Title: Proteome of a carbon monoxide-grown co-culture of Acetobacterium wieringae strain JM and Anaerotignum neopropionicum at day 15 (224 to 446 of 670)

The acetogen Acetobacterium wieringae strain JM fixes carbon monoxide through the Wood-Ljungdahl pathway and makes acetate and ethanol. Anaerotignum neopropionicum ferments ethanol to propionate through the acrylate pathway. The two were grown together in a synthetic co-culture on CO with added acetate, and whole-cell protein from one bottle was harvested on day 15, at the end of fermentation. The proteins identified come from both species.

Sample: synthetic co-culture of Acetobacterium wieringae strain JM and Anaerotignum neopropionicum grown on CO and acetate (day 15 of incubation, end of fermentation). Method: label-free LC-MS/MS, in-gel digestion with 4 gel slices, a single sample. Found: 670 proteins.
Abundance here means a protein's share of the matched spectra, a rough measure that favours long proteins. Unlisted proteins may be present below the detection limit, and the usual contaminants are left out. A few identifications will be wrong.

rank	gene	name	matched species	amount (%)
224	cas7c	Type I-C CRISPR-associated protein Cas7/Csd2	Acetobacterium wieringae	0.12
225	FXB42_00665	HAMP domain-containing protein	Acetobacterium wieringae	0.12
226	FXB42_05570	Citrate synthase	Acetobacterium wieringae	0.12
227	metN_2	Methionine import ATP-binding protein MetN	Anaerotignum neopropionicum	0.11
228	LNN31_17695	Glyoxalase	Acetobacterium wieringae	0.11
229	ACWI_34500	5,10-methylene tetrahydromethanopterin reductase	Acetobacterium wieringae	0.11
230	LNN31_01180	Phosphoglucomutase	Acetobacterium wieringae	0.11
231	albA_1	Albonoursin synthase	Acetobacterium wieringae	0.11
232	cooS1_1	Carbon monoxide dehydrogenase	Acetobacterium wieringae	0.11
233	hppA1	Putative K(+)-stimulated pyrophosphate-energized sodium pump	Acetobacterium wieringae	0.11
234	preA	Dihydroorotate dehydrogenase B (NAD(+)), catalytic subunit	Anaerotignum neopropionicum	0.11
235	rplA	Large ribosomal subunit protein uL1	Acetobacterium wieringae	0.11
236	argB	Acetylglutamate kinase	Acetobacterium wieringae	0.11
237	atpE	V-type proton ATPase subunit E	Anaerotignum neopropionicum	0.11
238	cheW_2	Chemotaxis protein CheW	Acetobacterium wieringae	0.11
239	dfx_3	Desulfoferrodoxin	Acetobacterium wieringae	0.11
240	hprK	HPr kinase/phosphorylase	Acetobacterium wieringae	0.11
241	trxB	Thioredoxin reductase	Acetobacterium wieringae	0.11
242	hup	DNA-binding protein HU	Acetobacterium wieringae	0.11
243	rplE	Large ribosomal subunit protein uL5	Anaerotignum neopropionicum	0.11
244	FXB42_00240	Molybdopterin molybdenumtransferase	Acetobacterium wieringae	0.11
245	ilvC	Ketol-acid reductoisomerase (NADP(+))	Acetobacterium wieringae	0.11
246	cheV	Stage 0 sporulation protein A homolog	Anaerotignum neopropionicum	0.11
247	tcmN_2	Multifunctional cyclase-dehydratase-3-O-methyl transferase TcmN	Anaerotignum neopropionicum	0.11
248	argG	Argininosuccinate synthase	Acetobacterium wieringae	0.1
249	LNN31_13345	Aminotransferase class I/II-fold pyridoxal phosphate-dependent enzyme	Acetobacterium wieringae	0.1
250	hag	Flagellin	Anaerotignum neopropionicum	0.1
251	FXB42_12895	Prephenate dehydrogenase	Acetobacterium wieringae	0.1
252	FXB42_01770	DAK2 domain-containing protein	Acetobacterium wieringae	0.1
253	CLNEO_00450	D-3-phosphoglycerate dehydrogenase	Anaerotignum neopropionicum	0.1
254	FXB42_07875	Clostridial hydrophobic W	Acetobacterium wieringae	0.1
255	metA	Homoserine O-acetyltransferase	Anaerotignum neopropionicum	0.1
256	CLNEO_05690	Purine-binding protein	Anaerotignum neopropionicum	0.1
257	FXB42_02105	Methyl-accepting chemotaxis protein	Acetobacterium wieringae	0.1
258	FXB42_02495	Stage 0 sporulation protein A homolog	Acetobacterium wieringae	0.1
259	secA	Protein translocase subunit SecA	Acetobacterium wieringae	0.1
260	FXB42_05395	Transporter substrate-binding domain-containing protein	Acetobacterium wieringae	0.1
261	rny	Ribonuclease Y	Acetobacterium wieringae	0.1
262	clpY	ATP-dependent protease ATPase subunit ClpY	Acetobacterium wieringae	0.1
263	alr	Alanine racemase	Anaerotignum neopropionicum	0.1
264	guaB	Inosine-5'-monophosphate dehydrogenase	Anaerotignum neopropionicum	0.1
265	pspA_2	Phage shock protein A	Acetobacterium wieringae	0.1
266	groS	Co-chaperonin GroES	Acetobacterium wieringae	0.1
267	rnjA	Ribonuclease J	Anaerotignum neopropionicum	0.1
268	CLNEO_23440	Peptidase C39-like domain-containing protein	Anaerotignum neopropionicum	0.1
269	rplU	Large ribosomal subunit protein bL21	Acetobacterium wieringae	0.1
270	arcB	Ornithine carbamoyltransferase	Acetobacterium wieringae	0.1
271	FXB42_10075	RING-type E3 ubiquitin transferase	Acetobacterium wieringae	0.1
272	dapA	4-hydroxy-tetrahydrodipicolinate synthase	Acetobacterium wieringae	0.1
273	ntpD	V-type ATP synthase subunit D	Anaerotignum neopropionicum	0.1
274	rpsH	Small ribosomal subunit protein uS8	Acetobacterium wieringae	0.1
275	iscU_1	Iron-sulfur cluster assembly scaffold protein	Acetobacterium wieringae	0.1
276	tsf	Elongation factor Ts	Anaerotignum neopropionicum	0.1
277	FXB42_05955	Peptidyl-prolyl cis-trans isomerase	Acetobacterium wieringae	0.1
278	rpsC	Small ribosomal subunit protein uS3	Anaerotignum neopropionicum	0.1
279	cysK_3	cysteine synthase	Acetobacterium wieringae	0.1
280	argD_2	Acetylornithine aminotransferase	Acetobacterium wieringae	0.1
281	metN_1	Methionine import ATP-binding protein MetN	Anaerotignum neopropionicum	0.1
282	purH	Bifunctional purine biosynthesis protein PurH	Anaerotignum neopropionicum	0.1
283	lysS_1	Lysine--tRNA ligase	Anaerotignum neopropionicum	0.1
284	atpG	ATP synthase gamma chain	Acetobacterium wieringae	0.089
285	rpsM	Small ribosomal subunit protein uS13	Acetobacterium wieringae	0.089
286	rplO	Large ribosomal subunit protein uL15	Acetobacterium wieringae	0.089
287	rplJ	Large ribosomal subunit protein uL10	Anaerotignum neopropionicum	0.089
288	CLNEO_22080	Copper amine oxidase-like N-terminal domain-containing protein	Anaerotignum neopropionicum	0.089
289	gapA_1	Glyceraldehyde-3-phosphate dehydrogenase	Anaerotignum neopropionicum	0.089
290	ftsE	Cell division ATP-binding protein FtsE	Acetobacterium wieringae	0.089
291	FXB42_12370	UbiD family decarboxylase	Acetobacterium wieringae	0.089
292	ACWI_04860	Putative nitroreductase TM1586 domain-containing protein	Acetobacterium wieringae	0.089
293	LNN31_03920	NAD(+)/NADH kinase	Acetobacterium wieringae	0.089
294	deoC	Deoxyribose-phosphate aldolase	Acetobacterium wieringae	0.089
295	ccpA	Catabolite control protein A	Acetobacterium wieringae	0.089
296	yxeP_2	Putative hydrolase YxeP	Anaerotignum neopropionicum	0.089
297	frr	Ribosome-recycling factor	Acetobacterium wieringae	0.089
298	tig	Trigger factor	Anaerotignum neopropionicum	0.089
299	braC_1	Leucine-, isoleucine-, valine-, threonine-, and alanine-binding protein	Anaerotignum neopropionicum	0.089
300	tkt	Transketolase	Anaerotignum neopropionicum	0.089
301	ribD	Riboflavin biosynthesis protein RibD	Anaerotignum neopropionicum	0.089
302	LNN31_04765	BMC domain-containing protein	Acetobacterium wieringae	0.089
303	FXB42_08135	Pyruvate carboxylase	Acetobacterium wieringae	0.089
304	gsiD_2	Glutathione transport system permease protein GsiD	Acetobacterium wieringae	0.089
305	FXB42_07805	Chemotaxis protein	Acetobacterium wieringae	0.089
306	CLNEO_23330	V-type ATP synthase subunit I	Anaerotignum neopropionicum	0.089
307	rpsL	Small ribosomal subunit protein uS12	Acetobacterium wieringae	0.089
308	dnaJ	Chaperone protein DnaJ	Acetobacterium wieringae	0.089
309	recA	Protein RecA	Acetobacterium wieringae	0.089
310	purC	Phosphoribosylaminoimidazole-succinocarboxamide synthase	Acetobacterium wieringae	0.089
311	guaB	Inosine-5'-monophosphate dehydrogenase	Acetobacterium wieringae	0.089
312	ilvK	Branched-chain-amino-acid aminotransferase	Acetobacterium wieringae	0.089
313	proA	Gamma-glutamyl phosphate reductase	Acetobacterium wieringae	0.089
314	tdcF	Putative reactive intermediate deaminase TdcF	Acetobacterium wieringae	0.089
315	ACWI_16260	Carboxynorspermidine synthase	Acetobacterium wieringae	0.089
316	ACWI_06640	Uncharacterized protein	Acetobacterium wieringae	0.089
317	rpsB	Small ribosomal subunit protein uS2	Acetobacterium wieringae	0.089
318	yraA	Putative cysteine protease YraA	Anaerotignum neopropionicum	0.089
319	rnfC_2	Ion-translocating oxidoreductase complex subunit C	Acetobacterium wieringae	0.089
320	ACWI_08280	Uncharacterized protein	Acetobacterium wieringae	0.089
321	ispH	4-hydroxy-3-methylbut-2-enyl diphosphate reductase	Anaerotignum neopropionicum	0.089
322	ACWI_06190	Uncharacterized protein	Acetobacterium wieringae	0.089
323	feoB_2	Ferrous iron transport protein B	Acetobacterium wieringae	0.078
324	dmsB	4Fe-4S binding protein	Acetobacterium wieringae	0.078
325	pfkA	ATP-dependent 6-phosphofructokinase	Anaerotignum neopropionicum	0.078
326	ntpC	V-type sodium ATPase subunit C	Anaerotignum neopropionicum	0.078
327	ldhB	L-lactate dehydrogenase	Anaerotignum neopropionicum	0.078
328	FXB42_14355	SHOCT domain-containing protein	Acetobacterium wieringae	0.078
329	dapL	LL-diaminopimelate aminotransferase	Acetobacterium wieringae	0.078
330	leuA_4	2-isopropylmalate synthase	Acetobacterium wieringae	0.078
331	clpB	Chaperone protein ClpB	Acetobacterium wieringae	0.078
332	rpmB	Large ribosomal subunit protein bL28	Acetobacterium wieringae	0.078
333	fldI	R-phenyllactate dehydratase activator	Anaerotignum neopropionicum	0.078
334	CLNEO_12630	Preprotein translocase subunit YajC	Anaerotignum neopropionicum	0.078
335	atpE_2	ATP synthase subunit c	Acetobacterium wieringae	0.078
336	dnaK	Chaperone protein DnaK	Anaerotignum neopropionicum	0.078
337	tig	Trigger factor	Acetobacterium wieringae	0.078
338	CLNEO_25640	SLH domain-containing protein	Anaerotignum neopropionicum	0.078
339	ACWI_27710	DegV domain-containing protein	Acetobacterium wieringae	0.078
340	rpsH	Small ribosomal subunit protein uS8	Anaerotignum neopropionicum	0.078
341	hpt	Hypoxanthine phosphoribosyltransferase	Acetobacterium wieringae	0.078
342	LNN31_01860	Transketolase family protein	Acetobacterium wieringae	0.078
343	rplQ	Large ribosomal subunit protein bL17	Acetobacterium wieringae	0.078
344	dhaL	phosphoenolpyruvate--glycerone phosphotransferase	Acetobacterium wieringae	0.078
345	ACWI_17290	DUF348 domain-containing protein	Acetobacterium wieringae	0.078
346	pnp	Polyribonucleotide nucleotidyltransferase	Acetobacterium wieringae	0.078
347	argC	N-acetyl-gamma-glutamyl-phosphate reductase	Acetobacterium wieringae	0.078
348	FXB42_03145	C_GCAxxG_C_C family protein	Acetobacterium wieringae	0.078
349	larA	Nickel-dependent lactate racemase	Acetobacterium wieringae	0.078
350	soj_2	Sporulation initiation inhibitor protein Soj	Anaerotignum neopropionicum	0.078
351	fliY	Cystine-binding periplasmic protein	Anaerotignum neopropionicum	0.078
352	mtcA2	Carbonic anhydrase	Acetobacterium wieringae	0.078
353	hhoB	PDZ domain-containing protein	Acetobacterium wieringae	0.078
354	CLNEO_09390	Acid shock protein	Anaerotignum neopropionicum	0.078
355	ubiE_4	Ubiquinone/menaquinone biosynthesis C-methyltransferase UbiE	Anaerotignum neopropionicum	0.078
356	FXB42_08485	Peptidoglycan DD-metalloendopeptidase family protein	Acetobacterium wieringae	0.078
357	corA_2	Magnesium transport protein CorA	Acetobacterium wieringae	0.078
358	aroD	3-dehydroquinate dehydratase	Acetobacterium wieringae	0.078
359	tpiA	Triosephosphate isomerase	Anaerotignum neopropionicum	0.078
360	amrA	AmmeMemoRadiSam system protein A	Acetobacterium wieringae	0.078
361	yfmC_2	Fe(3+)-citrate-binding protein YfmC	Anaerotignum neopropionicum	0.078
362	glgC_1	Glucose-1-phosphate adenylyltransferase	Anaerotignum neopropionicum	0.067
363	ACWI_32130	DUF3842 family protein	Acetobacterium wieringae	0.067
364	FXB42_01110	Poly(Hydroxyalcanoate) granule associated protein (Phasin)	Acetobacterium wieringae	0.067
365	modA	Molybdate ABC transporter substrate-binding protein	Acetobacterium wieringae	0.067
366	rpsJ	Small ribosomal subunit protein uS10	Acetobacterium wieringae	0.067
367	rpmD	Large ribosomal subunit protein uL30	Acetobacterium wieringae	0.067
368	rbsK	Deoxyribokinase	Acetobacterium wieringae	0.067
369	ACWI_25780	YtxH domain-containing protein	Acetobacterium wieringae	0.067
370	FXB42_08140	Ig domain-containing protein	Acetobacterium wieringae	0.067
371	mcbR_4	HTH-type transcriptional regulator McbR	Anaerotignum neopropionicum	0.067
372	alaS_1	Alanine--tRNA ligase	Anaerotignum neopropionicum	0.067
373	rbr1	Rubrerythrin family protein	Acetobacterium wieringae	0.067
374	metQ_1	Lipoprotein	Acetobacterium wieringae	0.067
375	FXB42_04375	Uncharacterized protein	Acetobacterium wieringae	0.067
376	trpE	Anthranilate synthase component 1	Acetobacterium wieringae	0.067
377	rplA	Large ribosomal subunit protein uL1	Anaerotignum neopropionicum	0.067
378	apt	Adenine phosphoribosyltransferase	Acetobacterium wieringae	0.067
379	hndB	(2Fe-2S) ferredoxin domain-containing protein	Acetobacterium wieringae	0.067
380	spoVG	Putative septation protein SpoVG	Acetobacterium wieringae	0.067
381	nadC	Probable nicotinate-nucleotide pyrophosphorylase [carboxylating]	Acetobacterium wieringae	0.067
382	rpsE	Small ribosomal subunit protein uS5	Anaerotignum neopropionicum	0.067
383	cstA	Carbon starvation protein A	Anaerotignum neopropionicum	0.067
384	ydaF_4	GNAT family N-acetyltransferase	Acetobacterium wieringae	0.067
385	greA	Transcription elongation factor GreA	Acetobacterium wieringae	0.067
386	CLNEO_05840	ABC transporter substrate binding protein	Anaerotignum neopropionicum	0.067
387	deoD	Purine nucleoside phosphorylase DeoD-type	Anaerotignum neopropionicum	0.067
388	ACWI_30300	DUF1858 domain-containing protein	Acetobacterium wieringae	0.067
389	rplL	Large ribosomal subunit protein bL12	Anaerotignum neopropionicum	0.067
390	cheA_1	Chemotaxis protein CheA	Anaerotignum neopropionicum	0.067
391	CLNEO_23830	Putative ABC transporter ATP-binding protein	Anaerotignum neopropionicum	0.067
392	thiE	Thiamine-phosphate synthase	Anaerotignum neopropionicum	0.067
393	CLNEO_12460	Putative PIN and TRAM-domain containing protein	Anaerotignum neopropionicum	0.067
394	rpsJ	Small ribosomal subunit protein uS10	Anaerotignum neopropionicum	0.067
395	lysN_2	2-aminoadipate transaminase	Anaerotignum neopropionicum	0.067
396	rpoC	DNA-directed RNA polymerase subunit beta'	Anaerotignum neopropionicum	0.067
397	gatA	Glutamyl-tRNA(Gln) amidotransferase subunit A	Acetobacterium wieringae	0.067
398	der	GTPase Der	Acetobacterium wieringae	0.067
399	cfiB	Pyruvate carboxylase	Anaerotignum neopropionicum	0.067
400	argS	Arginine--tRNA ligase	Acetobacterium wieringae	0.067
401	ribE	Riboflavin synthase	Anaerotignum neopropionicum	0.067
402	asd	Aspartate-semialdehyde dehydrogenase	Acetobacterium wieringae	0.067
403	pnp	Polyribonucleotide nucleotidyltransferase	Anaerotignum neopropionicum	0.067
404	rex	Redox-sensing transcriptional repressor Rex	Anaerotignum neopropionicum	0.067
405	LNN31_15455	SGNH/GDSL hydrolase family protein	Acetobacterium wieringae	0.067
406	gatB_2	Aspartyl/glutamyl-tRNA(Asn/Gln) amidotransferase subunit B	Acetobacterium wieringae	0.067
407	CLNEO_06100	NMT1/THI5 like protein	Anaerotignum neopropionicum	0.067
408	alaA	alanine transaminase	Acetobacterium wieringae	0.067
409	CLNEO_00460	DUF1015 domain-containing protein	Anaerotignum neopropionicum	0.067
410	FXB42_16070	UDP-glucose 4-epimerase	Acetobacterium wieringae	0.067
411	rpoA	DNA-directed RNA polymerase subunit alpha	Acetobacterium wieringae	0.067
412	infB	Translation initiation factor IF-2	Acetobacterium wieringae	0.067
413	pheT	Phenylalanine--tRNA ligase beta subunit	Acetobacterium wieringae	0.067
414	FXB42_14960	Amino acid ABC transporter substrate-binding protein	Acetobacterium wieringae	0.056
415	FXB42_01900	Chemotaxis protein CheW	Acetobacterium wieringae	0.056
416	ssbA_1	Single-stranded DNA-binding protein	Anaerotignum neopropionicum	0.056
417	valS	Valine--tRNA ligase	Acetobacterium wieringae	0.056
418	LNN31_00195	HAD-IIA family hydrolase	Acetobacterium wieringae	0.056
419	LNN31_10960	Flavodoxin family protein	Acetobacterium wieringae	0.056
420	carB	Carbamoyl phosphate synthase large chain	Acetobacterium wieringae	0.056
421	FXB42_05555	Indolepyruvate oxidoreductase subunit beta	Acetobacterium wieringae	0.056
422	FXB42_09065	Ribbon-helix-helix protein CopG domain-containing protein	Acetobacterium wieringae	0.056
423	pyrH	Uridylate kinase	Acetobacterium wieringae	0.056
424	rfbB	dTDP-glucose 4,6-dehydratase	Acetobacterium wieringae	0.056
425	xre_1	HTH-type transcriptional regulator Xre	Acetobacterium wieringae	0.056
426	lon1_2	Lon protease	Acetobacterium wieringae	0.056
427	rplR	Large ribosomal subunit protein uL18	Acetobacterium wieringae	0.056
428	yhhW	Pirin family protein	Acetobacterium wieringae	0.056
429	atpH_2	ATP synthase subunit delta	Acetobacterium wieringae	0.056
430	rplM	Large ribosomal subunit protein uL13	Acetobacterium wieringae	0.056
431	secD	Protein translocase subunit SecD	Acetobacterium wieringae	0.056
432	mtnN	adenosylhomocysteine nucleosidase	Anaerotignum neopropionicum	0.056
433	rplS	Large ribosomal subunit protein bL19	Acetobacterium wieringae	0.056
434	FXB42_00115	Glycosyl hydrolase family 98 putative carbohydrate-binding module domain-containing protein	Acetobacterium wieringae	0.056
435	dhaM_1	phosphoenolpyruvate--glycerone phosphotransferase	Acetobacterium wieringae	0.056
436	ACWI_19200	Asp23/Gls24 family envelope stress response protein	Acetobacterium wieringae	0.056
437	yycF_1	Stage 0 sporulation protein A homolog	Acetobacterium wieringae	0.056
438	cspL	Cold shock protein 2	Acetobacterium wieringae	0.056
439	CLNEO_05580	Aminopeptidase 2	Anaerotignum neopropionicum	0.056
440	CLNEO_11430	D-glycerate 2-kinase	Anaerotignum neopropionicum	0.056
441	LNN31_01300	MFS transporter	Acetobacterium wieringae	0.056
442	purA	Adenylosuccinate synthetase	Acetobacterium wieringae	0.056
443	ddl	D-alanine--D-alanine ligase	Acetobacterium wieringae	0.056
444	grpE	Nucleotide exchange factor GrpE	Acetobacterium wieringae	0.056
445	ymdB	O-acetyl-ADP-ribose deacetylase	Anaerotignum neopropionicum	0.056
446	FXB42_06250	Cobalamin-binding protein	Acetobacterium wieringae	0.056